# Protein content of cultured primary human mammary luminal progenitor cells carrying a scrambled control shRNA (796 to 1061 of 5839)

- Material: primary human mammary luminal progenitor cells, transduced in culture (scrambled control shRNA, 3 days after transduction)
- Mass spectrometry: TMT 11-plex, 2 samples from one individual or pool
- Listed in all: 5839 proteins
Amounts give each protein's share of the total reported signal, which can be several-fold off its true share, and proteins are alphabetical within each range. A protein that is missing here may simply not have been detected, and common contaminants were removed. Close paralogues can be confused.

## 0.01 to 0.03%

| symbol | protein |
| --- | --- |
| ABCF2 | ATP-binding cassette sub-family F member 2 |
| ACAA1 | 3-ketoacyl-CoA thiolase, peroxisomal |
| ACAA2 | 3-ketoacyl-CoA thiolase, mitochondrial |
| ACADVL | Very long-chain specific acyl-CoA dehydrogenase, mitochondrial |
| ACAT2 | Acetyl-CoA acetyltransferase, cytosolic |
| ACO1 | Cytoplasmic aconitate hydratase |
| ACOT9 | Acyl-coenzyme A thioesterase 9, mitochondrial |
| ACTL6A | Actin-like protein 6A |
| AGPS | Alkyldihydroxyacetonephosphate synthase, peroxisomal |
| AKR1B1 | Aldo-keto reductase family 1 member B1 |
| ANLN | Anillin |
| ANXA8 | Annexin A8 |
| AP2B1 | AP-2 complex subunit beta |
| APEH | Acylamino-acid-releasing enzyme |
| APEX1 | DNA repair nuclease/redox regulator APEX1 |
| API5 | Apoptosis inhibitor 5 |
| ARHGAP18 | Rho GTPase-activating protein 18 |
| ARHGDIB | Rho GDP-dissociation inhibitor 2 |
| ARHGEF1 | Rho guanine nucleotide exchange factor 1 |
| ARHGEF2 | Rho guanine nucleotide exchange factor 2 |
| ARPC1B | Actin-related protein 2/3 complex subunit 1B |
| ASS1 | Argininosuccinate synthase |
| ATP5PD | ATP synthase peripheral stalk subunit d, mitochondrial |
| ATP5PO | ATP synthase peripheral stalk subunit OSCP, mitochondrial |
| ATP6V1B2 | V-type proton ATPase subunit B, brain isoform |
| ATP6V1E1 | V-type proton ATPase subunit E 1 |
| BAG3 | BAG family molecular chaperone regulator 3 |
| BASP1 | Brain acid soluble protein 1 |
| BSG | Basigin |
| BUB3 | Mitotic checkpoint protein BUB3 |
| CALB2 | Calretinin |
| CAPNS1 | Calpain small subunit 1 |
| CAPZA2 | F-actin-capping protein subunit alpha-2 |
| CASP3 | Caspase-3 |
| CASP6 | Caspase-6 |
| CAT | Catalase |
| CBR1 | Carbonyl reductase [NADPH] 1 |
| CC2D1A | Coiled-coil and C2 domain-containing protein 1A |
| CCAR2 | Cell cycle and apoptosis regulator protein 2 |
| CCDC124 | Coiled-coil domain-containing protein 124 |
| CCDC50 | Coiled-coil domain-containing protein 50 |
| CENPF | Centromere protein F |
| CEP170 | Centrosomal protein of 170 kDa |
| CHD4 | Chromodomain-helicase-DNA-binding protein 4 |
| CHORDC1 | Cysteine and histidine-rich domain-containing protein 1 |
| CIAPIN1 | Anamorsin |
| CKB | Creatine kinase B-type |
| CLINT1 | Clathrin interactor 1 |
| CNPY2 | Protein canopy homolog 2 |
| COLGALT1 | Procollagen galactosyltransferase 1 |
| COPE | Coatomer subunit epsilon |
| COPS4 | COP9 signalosome complex subunit 4 |
| COPS5 | COP9 signalosome complex subunit 5 |
| CPNE1 | Copine-1 |
| CPSF6 | Cleavage and polyadenylation specificity factor subunit 6 |
| CSE1L | Exportin-2 |
| CTNNB1 | Catenin beta-1 |
| CTSB | Cathepsin B |
| CYCS | Cytochrome c |
| DAZAP1 | DAZ-associated protein 1 |
| DDX39B | Spliceosome RNA helicase DDX39B |
| DDX6 | Probable ATP-dependent RNA helicase DDX6 |
| DLAT | Dihydrolipoyllysine-residue acetyltransferase component of pyruvate dehydrogenase complex, mitochondrial |
| DNAJA2 | DnaJ homolog subfamily A member 2 |
| DNAJC8 | DnaJ homolog subfamily C member 8 |
| DNAJC9 | DnaJ homolog subfamily C member 9 |
| DNM1L | Dynamin-1-like protein |
| DTYMK | Thymidylate kinase |
| DYNC1LI1 | Cytoplasmic dynein 1 light intermediate chain 1 |
| ECH1 | Delta(3,5)-Delta(2,4)-dienoyl-CoA isomerase, mitochondrial |
| EIF3CL | Eukaryotic translation initiation factor 3 subunit C-like protein |
| EIF3E | Eukaryotic translation initiation factor 3 subunit E |
| EIF3I | Eukaryotic translation initiation factor 3 subunit I |
| EIF5B | Eukaryotic translation initiation factor 5B |
| ELAVL1 | ELAV-like protein 1 |
| ENSA | Alpha-endosulfine |
| EPCAM | Epithelial cell adhesion molecule |
| ERP44 | Endoplasmic reticulum resident protein 44 |
| ESD | S-formylglutathione hydrolase |
| ESYT1 | Extended synaptotagmin-1 |
| ETF1 | Eukaryotic peptide chain release factor subunit 1 |
| EWSR1 | RNA-binding protein EWS |
| EXOSC10 | Exosome complex component 10 |
| F3 | Tissue factor |
| FAU | Ubiquitin-like FUBI-ribosomal protein eS30 fusion protein |
| FBL | rRNA 2'-O-methyltransferase fibrillarin |
| FEN1 | Flap endonuclease 1 |
| FERMT2 | Fermitin family homolog 2 |
| FUBP3 | Far upstream element-binding protein 3 |
| FXR1 | RNA-binding protein FXR1 |
| G3BP2 | Ras GTPase-activating protein-binding protein 2 |
| GALNT2 | Polypeptide N-acetylgalactosaminyltransferase 2 |
| GATAD2A | Transcriptional repressor p66-alpha |
| GFM1 | Elongation factor G, mitochondrial |
| GFUS | GDP-L-fucose synthase |
| GIPC1 | PDZ domain-containing protein GIPC1 |
| GLO1 | Lactoylglutathione lyase |
| GLRX3 | Glutaredoxin-3 |
| GOLGA2 | Golgin subfamily A member 2 |
| H1-10 | Histone H1.10 |
| HADH | Hydroxyacyl-coenzyme A dehydrogenase, mitochondrial |
| HCFC1 | Host cell factor 1 |
| HEXB | Beta-hexosaminidase subunit beta |
| HIP1R | Huntingtin-interacting protein 1-related protein |
| HMGA1 | High mobility group protein HMG-I/HMG-Y |
| HMGB2 | High mobility group protein B2 |
| HMGB3 | High mobility group protein B3 |
| IARS1 | Isoleucine--tRNA ligase, cytoplasmic |
| IFI16 | Gamma-interferon-inducible protein 16 |
| ILF2 | Interleukin enhancer-binding factor 2 |
| ILK | Scaffold protein ILK |
| INF2 | Inverted formin-2 |
| IPO5 | Importin-5 |
| ITGAV | Integrin alpha-V |
| KIAA1217 | Sickle tail protein homolog |
| KIF1C | Kinesin-like protein KIF1C |
| KIF4A | Chromosome-associated kinesin KIF4A |
| LAMA3 | Laminin subunit alpha-3 |
| LCN2 | Neutrophil gelatinase-associated lipocalin |
| LGALS3BP | Galectin-3-binding protein |
| LMAN1 | Protein ERGIC-53 |
| LPP | Lipoma-preferred partner |
| LRRC47 | Leucine-rich repeat-containing protein 47 |
| MANF | Mesencephalic astrocyte-derived neurotrophic factor |
| MAP2K1 | Dual specificity mitogen-activated protein kinase kinase 1 |
| MCM2 | DNA replication licensing factor MCM2 |
| MCM7 | DNA replication licensing factor MCM7 |
| MIA3 | Transport and Golgi organization protein 1 homolog |
| MRE11 | Double-strand break repair protein MRE11 |
| MTAP | S-methyl-5'-thioadenosine phosphorylase |
| MTDH | Protein LYRIC |
| MTREX | Exosome RNA helicase MTR4 |
| NAA10 | N-alpha-acetyltransferase 10 |
| NAP1L1 | Nucleosome assembly protein 1-like 1 |
| NAPA | Alpha-soluble NSF attachment protein |
| NAPG | Gamma-soluble NSF attachment protein |
| NDUFV1 | NADH dehydrogenase [ubiquinone] flavoprotein 1, mitochondrial |
| NEDD8 | Ubiquitin-like protein NEDD8 |
| NNT | NAD(P) transhydrogenase, mitochondrial |
| NOLC1 | Nucleolar and coiled-body phosphoprotein 1 |
| NOMO2 | BOS complex subunit NOMO2 |
| NOP2 | 28S rRNA (cytosine(4447)-C(5))-methyltransferase |
| NPC2 | NPC intracellular cholesterol transporter 2 |
| NPLOC4 | Nuclear protein localization protein 4 homolog |
| NQO1 | NAD(P)H dehydrogenase [quinone] 1 |
| NSDHL | Sterol-4-alpha-carboxylate 3-dehydrogenase, decarboxylating |
| NSFL1C | NSFL1 cofactor p47 |
| NUFIP2 | FMR1-interacting protein NUFIP2 |
| NUP214 | Nuclear pore complex protein Nup214 |
| NUP93 | Nuclear pore complex protein Nup93 |
| OSBPL3 | Oxysterol-binding protein-related protein 3 |
| OTUB1 | Ubiquitin thioesterase OTUB1 |
| OXSR1 | Serine/threonine-protein kinase OSR1 |
| P4HA1 | Prolyl 4-hydroxylase subunit alpha-1 |
| P4HA2 | Prolyl 4-hydroxylase subunit alpha-2 |
| PC | Pyruvate carboxylase, mitochondrial |
| PCBP2 | Poly(rC)-binding protein 2 |
| PCK2 | Phosphoenolpyruvate carboxykinase [GTP], mitochondrial |
| PDCD5 | Programmed cell death protein 5 |
| PDHB | Pyruvate dehydrogenase E1 component subunit beta, mitochondrial |
| PDXK | Pyridoxal kinase |
| PEA15 | Astrocytic phosphoprotein PEA-15 |
| PFDN2 | Prefoldin subunit 2 |
| PICALM | Phosphatidylinositol-binding clathrin assembly protein |
| PIN1 | Peptidyl-prolyl cis-trans isomerase NIMA-interacting 1 |
| PKN2 | Serine/threonine-protein kinase N2 |
| PKP1 | Plakophilin-1 |
| PLAA | Phospholipase A-2-activating protein |
| PLEKHA5 | Pleckstrin homology domain-containing family A member 5 |
| PML | Protein PML |
| PNP | Purine nucleoside phosphorylase |
| POLDIP3 | Polymerase delta-interacting protein 3 |
| PPFIBP1 | Liprin-beta-1 |
| PPP2CB | Serine/threonine-protein phosphatase 2A catalytic subunit beta isoform |
| PPP5C | Serine/threonine-protein phosphatase 5 |
| PREP | Prolyl endopeptidase |
| PRKAR1A | cAMP-dependent protein kinase type I-alpha regulatory subunit |
| PRKAR2A | cAMP-dependent protein kinase type II-alpha regulatory subunit |
| PRMT1 | Protein arginine N-methyltransferase 1 |
| PRPF19 | Pre-mRNA-processing factor 19 |
| PRPF3 | U4/U6 small nuclear ribonucleoprotein Prp3 |
| PRPF8 | Pre-mRNA-processing-splicing factor 8 |
| PSAT1 | Phosphoserine aminotransferase |
| PSMA3 | Proteasome subunit alpha type-3 |
| PSMB5 | Proteasome subunit beta type-5 |
| PSMD9 | 26S proteasome non-ATPase regulatory subunit 9 |
| PSME3 | Proteasome activator complex subunit 3 |
| PSPC1 | Paraspeckle component 1 |
| PUM3 | Pumilio homolog 3 |
| RAB11FIP1 | Rab11 family-interacting protein 1 |
| RAB14 | Ras-related protein Rab-14 |
| RAB6A | Ras-related protein Rab-6A |
| RAB7A | Ras-related protein Rab-7a |
| RALA | Ras-related protein Ral-A |
| RANBP1 | Ran-specific GTPase-activating protein |
| RBM12 | RNA-binding protein 12 |
| RBP1 | Retinol-binding protein 1 |
| RCC1 | Regulator of chromosome condensation |
| RCN2 | Reticulocalbin-2 |
| RECQL | ATP-dependent DNA helicase Q1 |
| RNPEP | Aminopeptidase B |
| RPL11 | Large ribosomal subunit protein uL5 |
| RPL22 | Large ribosomal subunit protein eL22 |
| RPS14 | Small ribosomal subunit protein uS11 |
| RPS15 | Small ribosomal subunit protein uS19 |
| RPS21 | Small ribosomal subunit protein eS21 |
| S100A13 | Protein S100-A13 |
| S100A14 | Protein S100-A14 |
| S100A16 | Protein S100-A16 |
| SAE1 | SUMO-activating enzyme subunit 1 |
| SAR1A | Small COPII coat GTPase SAR1A |
| SART1 | U4/U6.U5 tri-snRNP-associated protein 1 |
| SART3 | Spliceosome associated factor 3, U4/U6 recycling protein |
| SEC24C | Protein transport protein Sec24C |
| SETD3 | Actin-histidine N-methyltransferase |
| SF1 | Splicing factor 1 |
| SGTA | Small glutamine-rich tetratricopeptide repeat-containing protein alpha |
| SH3BGRL | Adapter SH3BGRL |
| SH3GLB2 | Endophilin-B2 |
| SH3KBP1 | SH3 domain-containing kinase-binding protein 1 |
| SMARCC2 | SWI/SNF complex subunit SMARCC2 |
| SMTN | Smoothelin |
| SMU1 | WD40 repeat-containing protein SMU1 |
| SNRNP200 | U5 small nuclear ribonucleoprotein 200 kDa helicase |
| SNRPA1 | U2 small nuclear ribonucleoprotein A' |
| SNRPD2 | Small nuclear ribonucleoprotein Sm D2 |
| SNW1 | SNW domain-containing protein 1 |
| SNX1 | Sorting nexin-1 |
| SNX9 | Sorting nexin-9 |
| SOD2 | Superoxide dismutase [Mn], mitochondrial |
| SRI | Sorcin |
| SRRT | Serrate RNA effector molecule homolog |
| SSBP1 | Single-stranded DNA-binding protein, mitochondrial |
| SSRP1 | FACT complex subunit SSRP1 |
| STAT1 | Signal transducer and activator of transcription 1-alpha/beta |
| STK24 | Serine/threonine-protein kinase 24 |
| SUCLG2 | Succinate--CoA ligase [GDP-forming] subunit beta, mitochondrial |
| SYAP1 | Synapse-associated protein 1 |
| TFAM | Transcription factor A, mitochondrial |
| THRAP3 | Thyroid hormone receptor-associated protein 3 |
| TIAL1 | Nucleolysin TIAR |
| TMF1 | TATA element modulatory factor |
| TMSB10 | Thymosin beta-10 |
| TOP2B | DNA topoisomerase 2-beta |
| TOR1AIP1 | Torsin-1A-interacting protein 1 |
| TPM3 | Tropomyosin alpha-3 chain |
| TPP2 | Tripeptidyl-peptidase 2 |
| TRIP10 | Cdc42-interacting protein 4 |
| TTC1 | Tetratricopeptide repeat protein 1 |
| TXLNA | Alpha-taxilin |
| TXNDC17 | Thioredoxin domain-containing protein 17 |
| U2AF2 | Splicing factor U2AF 65 kDa subunit |
| UBA2 | SUMO-activating enzyme subunit 2 |
| UBE2L3 | Ubiquitin-conjugating enzyme E2 L3 |
| UBE2V2 | Ubiquitin-conjugating enzyme E2 variant 2 |
| UGGT1 | UDP-glucose:glycoprotein glucosyltransferase 1 |
| UNC45A | Protein unc-45 homolog A |
| UQCRC2 | Cytochrome b-c1 complex subunit 2, mitochondrial |
| USP7 | Ubiquitin carboxyl-terminal hydrolase 7 |
| VAPB | Vesicle-associated membrane protein-associated protein B/C |
| VAT1 | Synaptic vesicle membrane protein VAT-1 homolog |
| VBP1 | Prefoldin subunit 3 |
| VDAC3 | Non-selective voltage-gated ion channel VDAC3 |
| WASF2 | Actin-binding protein WASF2 |
| WDHD1 | WD repeat and HMG-box DNA-binding protein 1 |
| YLPM1 | YLP motif-containing protein 1 |